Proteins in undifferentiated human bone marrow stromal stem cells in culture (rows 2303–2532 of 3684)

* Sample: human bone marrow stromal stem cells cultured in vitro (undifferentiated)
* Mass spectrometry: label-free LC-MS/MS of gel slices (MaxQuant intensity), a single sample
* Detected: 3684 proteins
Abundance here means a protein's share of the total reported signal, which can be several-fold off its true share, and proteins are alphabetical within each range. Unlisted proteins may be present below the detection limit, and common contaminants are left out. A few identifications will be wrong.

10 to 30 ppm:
{"gene": "ABCB6", "accession": "Q9NP58", "description": "ATP-binding cassette sub-family B member 6"}
{"gene": "ABR", "accession": "Q12979", "description": "Active breakpoint cluster region-related protein"}
{"gene": "ACSF3", "accession": "Q4G176", "description": "Malonate--CoA ligase ACSF3, mitochondrial"}
{"gene": "AGK", "accession": "Q53H12", "description": "Acylglycerol kinase, mitochondrial"}
{"gene": "AKAP9", "accession": "Q99996", "description": "A-kinase anchor protein 9"}
{"gene": "APPL1", "accession": "Q9UKG1", "description": "DCC-interacting protein 13-alpha"}
{"gene": "ARAP1", "accession": "Q96P48", "description": "Arf-GAP with Rho-GAP domain, ANK repeat and PH domain-containing protein 1"}
{"gene": "ARHGEF17", "accession": "Q96PE2", "description": "Rho guanine nucleotide exchange factor 17"}
{"gene": "ARL6IP1", "accession": "Q15041", "description": "ADP-ribosylation factor-like protein 6-interacting protein 1"}
{"gene": "ARSA", "accession": "P15289", "description": "Arylsulfatase A"}
{"gene": "ASPSCR1", "accession": "Q9BZE9", "description": "Tether containing UBX domain for GLUT4"}
{"gene": "ATG3", "accession": "Q9NT62", "description": "Ubiquitin-like-conjugating enzyme ATG3"}
{"gene": "ATP11C", "accession": "Q8NB49", "description": "Phospholipid-transporting ATPase IG"}
{"gene": "ATP2C1", "accession": "P98194", "description": "Calcium-transporting ATPase type 2C member 1"}
{"gene": "ATP6AP1", "accession": "Q15904", "description": "V-type proton ATPase subunit S1"}
{"gene": "ATP6AP2", "accession": "O75787", "description": "Renin receptor"}
{"gene": "ATP6V0D1", "accession": "P61421", "description": "V-type proton ATPase subunit d 1"}
{"gene": "BCAS2", "accession": "O75934", "description": "Pre-mRNA-splicing factor SPF27"}
{"gene": "BET1", "accession": "O15155", "description": "BET1 homolog"}
{"gene": "BET1L", "accession": "Q9NYM9", "description": "BET1-like protein"}
{"gene": "BLMH", "accession": "Q13867", "description": "Bleomycin hydrolase"}
{"gene": "CACNA2D1", "accession": "P54289", "description": "Voltage-dependent calcium channel subunit alpha-2/delta-1"}
{"gene": "CASK", "accession": "O14936", "description": "Peripheral plasma membrane protein CASK"}
{"gene": "CCAR1", "accession": "Q8IX12", "description": "Cell division cycle and apoptosis regulator protein 1"}
{"gene": "CCDC50", "accession": "Q8IVM0", "description": "Coiled-coil domain-containing protein 50"}
{"gene": "CDC42EP1", "accession": "Q00587", "description": "Cdc42 effector protein 1"}
{"gene": "CDC5L", "accession": "Q99459", "description": "Cell division cycle 5-like protein"}
{"gene": "CDV3", "accession": "Q9UKY7", "description": "Protein CDV3 homolog"}
{"gene": "CHMP4A", "accession": "Q9BY43", "description": "Charged multivesicular body protein 4a"}
{"gene": "CHMP5", "accession": "Q9NZZ3", "description": "Charged multivesicular body protein 5"}
{"gene": "CHP1", "accession": "Q99653", "description": "Calcineurin B homologous protein 1"}
{"gene": "CHST3", "accession": "Q7LGC8", "description": "Carbohydrate sulfotransferase 3"}
{"gene": "CISD2", "accession": "Q8N5K1", "description": "CDGSH iron-sulfur domain-containing protein 2"}
{"gene": "CLNS1A", "accession": "P54105", "description": "Methylosome subunit pICln"}
{"gene": "CNRIP1", "accession": "Q96F85", "description": "CB1 cannabinoid receptor-interacting protein 1"}
{"gene": "COA3", "accession": "Q9Y2R0", "description": "Cytochrome c oxidase assembly factor 3 homolog, mitochondrial"}
{"gene": "COA7", "accession": "Q96BR5", "description": "Cytochrome c oxidase assembly factor 7"}
{"gene": "COG4", "accession": "Q9H9E3", "description": "Conserved oligomeric Golgi complex subunit 4"}
{"gene": "COMMD1", "accession": "Q8N668", "description": "COMM domain-containing protein 1"}
{"gene": "COPS6", "accession": "Q7L5N1", "description": "COP9 signalosome complex subunit 6"}
{"gene": "COX20", "accession": "Q5RI15", "description": "Cytochrome c oxidase assembly protein COX20, mitochondrial"}
{"gene": "COX5B", "accession": "P10606", "description": "Cytochrome c oxidase subunit 5B, mitochondrial"}
{"gene": "CPPED1", "accession": "Q9BRF8", "description": "Serine/threonine-protein phosphatase CPPED1"}
{"gene": "CRNKL1", "accession": "Q9BZJ0", "description": "Crooked neck-like protein 1"}
{"gene": "CUL4A", "accession": "Q13619", "description": "Cullin-4A"}
{"gene": "CUTA", "accession": "O60888", "description": "Protein CutA"}
{"gene": "CYFIP2", "accession": "Q96F07", "description": "Cytoplasmic FMR1-interacting protein 2"}
{"gene": "CYP51A1", "accession": "Q16850", "description": "Lanosterol 14-alpha demethylase"}
{"gene": "DCTD", "accession": "P32321", "description": "Deoxycytidylate deaminase"}
{"gene": "DCTN3", "accession": "O75935", "description": "Dynactin subunit 3"}
{"gene": "DENND10/DENND10P1", "accession": "Q8TCE6", "description": "DENN domain-containing protein 10"}
{"gene": "DERL2", "accession": "Q9GZP9", "description": "Derlin-2"}
{"gene": "DIDO1", "accession": "Q9BTC0", "description": "Death-inducer obliterator 1"}
{"gene": "EBP", "accession": "Q15125", "description": "3-beta-hydroxysteroid-Delta(8),Delta(7)-isomerase"}
{"gene": "EDEM3", "accession": "Q9BZQ6", "description": "ER degradation-enhancing alpha-mannosidase-like protein 3"}
{"gene": "EIF4E2", "accession": "O60573", "description": "Eukaryotic translation initiation factor 4E type 2"}
{"gene": "EPN1", "accession": "Q9Y6I3", "description": "Epsin-1"}
{"gene": "EXOSC2", "accession": "Q13868", "description": "Exosome complex component RRP4"}
{"gene": "EXOSC4", "accession": "Q9NPD3", "description": "Exosome complex component RRP41"}
{"gene": "EXOSC6", "accession": "Q5RKV6", "description": "Exosome complex component MTR3"}
{"gene": "FARP1", "accession": "Q9Y4F1", "description": "FERM, ARHGEF and pleckstrin domain-containing protein 1"}
{"gene": "FBLIM1", "accession": "Q8WUP2", "description": "Filamin-binding LIM protein 1"}
{"gene": "FIP1L1", "accession": "Q6UN15", "description": "Pre-mRNA 3'-end-processing factor FIP1"}
{"gene": "FKBP1A", "accession": "P62942", "description": "Peptidyl-prolyl cis-trans isomerase FKBP1A"}
{"gene": "FKBP7", "accession": "Q9Y680", "description": "Peptidyl-prolyl cis-trans isomerase FKBP7"}
{"gene": "FSTL1", "accession": "Q12841", "description": "Follistatin-related protein 1"}
{"gene": "GATD1", "accession": "Q8NB37", "description": "Glutamine amidotransferase-like class 1 domain-containing protein 1"}
{"gene": "GFAP", "accession": "P14136", "description": "Glial fibrillary acidic protein"}
{"gene": "GLIPR2", "accession": "Q9H4G4", "description": "Golgi-associated plant pathogenesis-related protein 1"}
{"gene": "GLRX5", "accession": "Q86SX6", "description": "Glutaredoxin-related protein 5, mitochondrial"}
{"gene": "GOLM2", "accession": "Q6P4E1", "description": "Protein GOLM2"}
{"gene": "GOLPH3L", "accession": "Q9H4A5", "description": "Golgi phosphoprotein 3-like"}
{"gene": "GOPC", "accession": "Q9HD26", "description": "Golgi-associated PDZ and coiled-coil motif-containing protein"}
{"gene": "GOSR1", "accession": "O95249", "description": "Golgi SNAP receptor complex member 1"}
{"gene": "GRK2", "accession": "P25098", "description": "Beta-adrenergic receptor kinase 1"}
{"gene": "GSK3B", "accession": "P49841", "description": "Glycogen synthase kinase-3 beta"}
{"gene": "GSR", "accession": "P00390", "description": "Glutathione reductase, mitochondrial"}
{"gene": "GTF2F2", "accession": "P13984", "description": "General transcription factor IIF subunit 2"}
{"gene": "H1-0", "accession": "P07305", "description": "Histone H1.0"}
{"gene": "H2AZ2/H2AZ1", "accession": "Q71UI9", "description": "Histone H2A.V"}
{"gene": "HCFC1", "accession": "P51610", "description": "Host cell factor 1"}
{"gene": "HDGFL2", "accession": "Q7Z4V5", "description": "Hepatoma-derived growth factor-related protein 2"}
{"gene": "HS2ST1", "accession": "Q7LGA3", "description": "Heparan sulfate 2-O-sulfotransferase 1"}
{"gene": "HSPA1L", "accession": "P34931", "description": "Heat shock 70 kDa protein 1-like"}
{"gene": "HTATIP2", "accession": "Q9BUP3", "description": "Protein HTATIP2"}
{"gene": "IDH3B", "accession": "O43837", "description": "Isocitrate dehydrogenase [NAD] subunit beta, mitochondrial"}
{"gene": "IFIT5", "accession": "Q13325", "description": "Interferon-induced protein with tetratricopeptide repeats 5"}
{"gene": "IFITM1/IFITM2/IFITM3", "accession": "P13164", "description": "Interferon-induced transmembrane protein 1"}
{"gene": "IGF2BP1", "accession": "Q9NZI8", "description": "Insulin-like growth factor 2 mRNA-binding protein 1"}
{"gene": "IMPDH1", "accession": "P20839", "description": "Inosine-5'-monophosphate dehydrogenase 1"}
{"gene": "IPO8", "accession": "O15397", "description": "Importin-8"}
{"gene": "IREB2", "accession": "P48200", "description": "Iron-responsive element-binding protein 2"}
{"gene": "JMJD6", "accession": "Q6NYC1", "description": "Bifunctional arginine demethylase and lysyl-hydroxylase JMJD6"}
{"gene": "JPT1", "accession": "Q9UK76", "description": "Jupiter microtubule associated homolog 1"}
{"gene": "KIF11", "accession": "P52732", "description": "Kinesin-like protein KIF11"}
{"gene": "L3HYPDH", "accession": "Q96EM0", "description": "Trans-3-hydroxy-L-proline dehydratase"}
{"gene": "LDAH", "accession": "Q9H6V9", "description": "Lipid droplet-associated hydrolase"}
{"gene": "LIMCH1", "accession": "Q9UPQ0", "description": "LIM and calponin homology domains-containing protein 1"}
{"gene": "MAGOH/MAGOHB", "accession": "P61326", "description": "Protein mago nashi homolog"}
{"gene": "MAN1B1", "accession": "Q9UKM7", "description": "Endoplasmic reticulum mannosyl-oligosaccharide 1,2-alpha-mannosidase"}
{"gene": "MBD2", "accession": "Q9UBB5", "description": "Methyl-CpG-binding domain protein 2"}
{"gene": "MCCC2", "accession": "Q9HCC0", "description": "Methylcrotonoyl-CoA carboxylase beta chain, mitochondrial"}
{"gene": "MCU", "accession": "Q8NE86", "description": "Calcium uniporter protein, mitochondrial"}
{"gene": "MDN1", "accession": "Q9NU22", "description": "Midasin"}
{"gene": "MFN2", "accession": "O95140", "description": "Mitofusin-2"}
{"gene": "MOV10", "accession": "Q9HCE1", "description": "Helicase MOV-10"}
{"gene": "MRPL19", "accession": "P49406", "description": "Large ribosomal subunit protein bL19m"}
{"gene": "MRPL34", "accession": "Q9BQ48", "description": "Large ribosomal subunit protein bL34m"}
{"gene": "MRPL38", "accession": "Q96DV4", "description": "Large ribosomal subunit protein mL38"}
{"gene": "MRPL48", "accession": "Q96GC5", "description": "Large ribosomal subunit protein mL48"}
{"gene": "MRPS23", "accession": "Q9Y3D9", "description": "Small ribosomal subunit protein mS23"}
{"gene": "MRRF", "accession": "Q96E11", "description": "Ribosome-recycling factor, mitochondrial"}
{"gene": "MTIF2", "accession": "P46199", "description": "Translation initiation factor IF-2, mitochondrial"}
{"gene": "MTX1", "accession": "Q13505", "description": "Metaxin-1"}
{"gene": "MUC16", "accession": "Q8WXI7", "description": "Mucin-16"}
{"gene": "MVB12A", "accession": "Q96EY5", "description": "Multivesicular body subunit 12A"}
{"gene": "MYG1", "accession": "Q9HB07", "description": "MYG1 exonuclease"}
{"gene": "MYO5A", "accession": "Q9Y4I1", "description": "Unconventional myosin-Va"}
{"gene": "NADK2", "accession": "Q4G0N4", "description": "NAD kinase 2, mitochondrial"}
{"gene": "NANS", "accession": "Q9NR45", "description": "N-acetylneuraminate-9-phosphate synthase"}
{"gene": "NCS1", "accession": "P62166", "description": "Neuronal calcium sensor 1"}
{"gene": "NDRG3", "accession": "Q9UGV2", "description": "Protein NDRG3"}
{"gene": "NDUFA12", "accession": "Q9UI09", "description": "NADH dehydrogenase [ubiquinone] 1 alpha subcomplex subunit 12"}
{"gene": "NDUFA6", "accession": "P56556", "description": "NADH dehydrogenase [ubiquinone] 1 alpha subcomplex subunit 6"}
{"gene": "NDUFA8", "accession": "P51970", "description": "NADH dehydrogenase [ubiquinone] 1 alpha subcomplex subunit 8"}
{"gene": "NDUFB7", "accession": "P17568", "description": "NADH dehydrogenase [ubiquinone] 1 beta subcomplex subunit 7"}
{"gene": "NDUFS5", "accession": "O43920", "description": "NADH dehydrogenase [ubiquinone] iron-sulfur protein 5"}
{"gene": "NEU1", "accession": "Q99519", "description": "Sialidase-1"}
{"gene": "NFS1", "accession": "Q9Y697", "description": "Cysteine desulfurase"}
{"gene": "NIPSNAP1", "accession": "Q9BPW8", "description": "Protein NipSnap homolog 1"}
{"gene": "NOP2", "accession": "P46087", "description": "28S rRNA (cytosine(4447)-C(5))-methyltransferase"}
{"gene": "NPR2", "accession": "P20594", "description": "Atrial natriuretic peptide receptor 2"}
{"gene": "NT5DC3", "accession": "Q86UY8", "description": "5'-nucleotidase domain-containing protein 3"}
{"gene": "NUDT16", "accession": "Q96DE0", "description": "U8 snoRNA-decapping enzyme"}
{"gene": "NUP214", "accession": "P35658", "description": "Nuclear pore complex protein Nup214"}
{"gene": "PARP14", "accession": "Q460N5", "description": "Protein mono-ADP-ribosyltransferase PARP14"}
{"gene": "PBDC1", "accession": "Q9BVG4", "description": "Protein PBDC1"}
{"gene": "PDCD5", "accession": "O14737", "description": "Programmed cell death protein 5"}
{"gene": "PDE6D", "accession": "O43924", "description": "Retinal rod rhodopsin-sensitive cGMP 3',5'-cyclic phosphodiesterase subunit delta"}
{"gene": "PEA15", "accession": "Q15121", "description": "Astrocytic phosphoprotein PEA-15"}
{"gene": "PEF1", "accession": "Q9UBV8", "description": "Peflin"}
{"gene": "PIBF1", "accession": "Q8WXW3", "description": "Progesterone-induced-blocking factor 1"}
{"gene": "PIK3C2A", "accession": "O00443", "description": "Phosphatidylinositol 4-phosphate 3-kinase C2 domain-containing subunit alpha"}
{"gene": "PIP4K2A", "accession": "P48426", "description": "Phosphatidylinositol 5-phosphate 4-kinase type-2 alpha"}
{"gene": "PITPNA", "accession": "Q00169", "description": "Phosphatidylinositol transfer protein alpha isoform"}
{"gene": "PKN2", "accession": "Q16513", "description": "Serine/threonine-protein kinase N2"}
{"gene": "PLPP3", "accession": "O14495", "description": "Phospholipid phosphatase 3"}
{"gene": "PLRG1", "accession": "O43660", "description": "Pleiotropic regulator 1"}
{"gene": "PLSCR3", "accession": "Q9NRY6", "description": "Phospholipid scramblase 3"}
{"gene": "POGZ", "accession": "Q7Z3K3", "description": "Pogo transposable element with ZNF domain"}
{"gene": "PPIF", "accession": "P30405", "description": "Peptidyl-prolyl cis-trans isomerase F, mitochondrial"}
{"gene": "PPP1CC", "accession": "P36873", "description": "Serine/threonine-protein phosphatase PP1-gamma catalytic subunit"}
{"gene": "PPP1R2/PPP1R2B", "accession": "P41236", "description": "Protein phosphatase inhibitor 2"}
{"gene": "PRKAA1", "accession": "Q13131", "description": "5'-AMP-activated protein kinase catalytic subunit alpha-1"}
{"gene": "PRNP", "accession": "P04156", "description": "Major prion protein"}
{"gene": "PRRC2C", "accession": "Q9Y520", "description": "Protein PRRC2C"}
{"gene": "PRRX1/PRRX2", "accession": "P54821", "description": "Paired mesoderm homeobox protein 1"}
{"gene": "PTDSS1", "accession": "P48651", "description": "Phosphatidylserine synthase 1"}
{"gene": "PTGES3", "accession": "Q15185", "description": "Prostaglandin E synthase 3"}
{"gene": "PTPN23", "accession": "Q9H3S7", "description": "Tyrosine-protein phosphatase non-receptor type 23"}
{"gene": "PTX3", "accession": "P26022", "description": "Pentraxin-related protein PTX3"}
{"gene": "PYCR3", "accession": "Q53H96", "description": "Pyrroline-5-carboxylate reductase 3"}
{"gene": "QSOX2", "accession": "Q6ZRP7", "description": "Sulfhydryl oxidase 2"}
{"gene": "RAB11FIP5", "accession": "Q9BXF6", "description": "Rab11 family-interacting protein 5"}
{"gene": "RALA", "accession": "P11233", "description": "Ras-related protein Ral-A"}
{"gene": "RASA1", "accession": "P20936", "description": "Ras GTPase-activating protein 1"}
{"gene": "RAVER1", "accession": "Q8IY67", "description": "Ribonucleoprotein PTB-binding 1"}
{"gene": "RBMX", "accession": "P38159", "description": "RNA-binding motif protein, X chromosome"}
{"gene": "RBX1", "accession": "P62877", "description": "E3 ubiquitin-protein ligase RBX1"}
{"gene": "RETREG2", "accession": "Q8NC44", "description": "Reticulophagy regulator 2"}
{"gene": "RFC3", "accession": "P40938", "description": "Replication factor C subunit 3"}
{"gene": "RHOT1", "accession": "Q8IXI2", "description": "Mitochondrial Rho GTPase 1"}
{"gene": "RIMOC1", "accession": "A6NDU8", "description": "RAB7A-interacting MON1-CCZ1 complex subunit 1"}
{"gene": "RPTOR", "accession": "Q8N122", "description": "Regulatory-associated protein of mTOR"}
{"gene": "SACS", "accession": "Q9NZJ4", "description": "Sacsin"}
{"gene": "SAFB2", "accession": "Q14151", "description": "Scaffold attachment factor B2"}
{"gene": "SCRIB", "accession": "Q14160", "description": "Protein scribble homolog"}
{"gene": "SEC24B", "accession": "O95487", "description": "Protein transport protein Sec24B"}
{"gene": "SERINC1", "accession": "Q9NRX5", "description": "Serine incorporator 1"}
{"gene": "SGTA", "accession": "O43765", "description": "Small glutamine-rich tetratricopeptide repeat-containing protein alpha"}
{"gene": "SIK3", "accession": "Q9Y2K2", "description": "Serine/threonine-protein kinase SIK3"}
{"gene": "SLC18A2", "accession": "Q05940", "description": "Synaptic vesicular amine transporter"}
{"gene": "SLC27A1", "accession": "Q6PCB7", "description": "Long-chain fatty acid transport protein 1"}
{"gene": "SLC35B2", "accession": "Q8TB61", "description": "Adenosine 3'-phospho 5'-phosphosulfate transporter 1"}
{"gene": "SLFN5", "accession": "Q08AF3", "description": "Schlafen family member 5"}
{"gene": "SMARCD2", "accession": "Q92925", "description": "SWI/SNF-related matrix-associated actin-dependent regulator of chromatin subfamily D member 2"}
{"gene": "SNRPA", "accession": "P09012", "description": "U1 small nuclear ribonucleoprotein A"}
{"gene": "SNRPB/SNRPN", "accession": "P14678", "description": "Small nuclear ribonucleoprotein-associated proteins B and B'"}
{"gene": "SNRPB2", "accession": "P08579", "description": "U2 small nuclear ribonucleoprotein B''"}
{"gene": "SNRPD3", "accession": "P62318", "description": "Small nuclear ribonucleoprotein Sm D3"}
{"gene": "SPATS2L", "accession": "Q9NUQ6", "description": "SPATS2-like protein"}
{"gene": "SPC24", "accession": "Q8NBT2", "description": "Kinetochore protein Spc24"}
{"gene": "SRI", "accession": "P30626", "description": "Sorcin"}
{"gene": "SRSF10", "accession": "O75494", "description": "Serine/arginine-rich splicing factor 10"}
{"gene": "STAU1", "accession": "O95793", "description": "Double-stranded RNA-binding protein Staufen homolog 1"}
{"gene": "STK39", "accession": "Q9UEW8", "description": "STE20/SPS1-related proline-alanine-rich protein kinase"}
{"gene": "STMN1", "accession": "P16949", "description": "Stathmin"}
{"gene": "STRN", "accession": "O43815", "description": "Striatin"}
{"gene": "SUPT16H", "accession": "Q9Y5B9", "description": "FACT complex subunit SPT16"}
{"gene": "SYMPK", "accession": "Q92797", "description": "Symplekin"}
{"gene": "TACO1", "accession": "Q9BSH4", "description": "Translational activator of cytochrome c oxidase 1"}
{"gene": "TAOK3", "accession": "Q9H2K8", "description": "Serine/threonine-protein kinase TAO3"}
{"gene": "TBC1D2", "accession": "Q9BYX2", "description": "TBC1 domain family member 2A"}
{"gene": "TBL1XR1", "accession": "Q9BZK7", "description": "F-box-like/WD repeat-containing protein TBL1XR1"}
{"gene": "TEX10", "accession": "Q9NXF1", "description": "Testis-expressed protein 10"}
{"gene": "THOC6", "accession": "Q86W42", "description": "THO complex subunit 6"}
{"gene": "TIMM29", "accession": "Q9BSF4", "description": "Mitochondrial import inner membrane translocase subunit Tim29"}
{"gene": "TMTC3", "accession": "Q6ZXV5", "description": "Protein O-mannosyl-transferase TMTC3"}
{"gene": "TNFAIP2", "accession": "Q03169", "description": "Tumor necrosis factor alpha-induced protein 2"}
{"gene": "TNPO2", "accession": "O14787", "description": "Transportin-2"}
{"gene": "TNPO3", "accession": "Q9Y5L0", "description": "Transportin-3"}
{"gene": "TOE1", "accession": "Q96GM8", "description": "Target of EGR1 protein 1"}
{"gene": "TP53BP1", "accession": "Q12888", "description": "TP53-binding protein 1"}
{"gene": "TRIM4", "accession": "Q9C037", "description": "E3 ubiquitin-protein ligase TRIM4"}
{"gene": "TXNDC12", "accession": "O95881", "description": "Thioredoxin domain-containing protein 12"}
{"gene": "UBP1", "accession": "Q9NZI7", "description": "Upstream-binding protein 1"}
{"gene": "UBR5", "accession": "O95071", "description": "E3 ubiquitin-protein ligase UBR5"}
{"gene": "UQCRB", "accession": "P14927", "description": "Cytochrome b-c1 complex subunit 7"}
{"gene": "URGCP", "accession": "Q8TCY9", "description": "Up-regulator of cell proliferation"}
{"gene": "USP10", "accession": "Q14694", "description": "Ubiquitin carboxyl-terminal hydrolase 10"}
{"gene": "USP8", "accession": "P40818", "description": "Ubiquitin carboxyl-terminal hydrolase 8"}
{"gene": "VMA21", "accession": "Q3ZAQ7", "description": "Vacuolar ATPase assembly integral membrane protein VMA21"}
{"gene": "VPS11", "accession": "Q9H270", "description": "Vacuolar protein sorting-associated protein 11 homolog"}
{"gene": "VPS25", "accession": "Q9BRG1", "description": "Vacuolar protein-sorting-associated protein 25"}
{"gene": "WDR26", "accession": "Q9H7D7", "description": "WD repeat-containing protein 26"}
{"gene": "XPO4", "accession": "Q9C0E2", "description": "Exportin-4"}
{"gene": "YIF1B", "accession": "Q5BJH7", "description": "Protein YIF1B"}
{"gene": "YTHDF2", "accession": "Q9Y5A9", "description": "YTH domain-containing family protein 2"}
{"gene": "ZCCHC8", "accession": "Q6NZY4", "description": "Zinc finger CCHC domain-containing protein 8"}
{"gene": "ZPR1", "accession": "O75312", "description": "Zinc finger protein ZPR1"}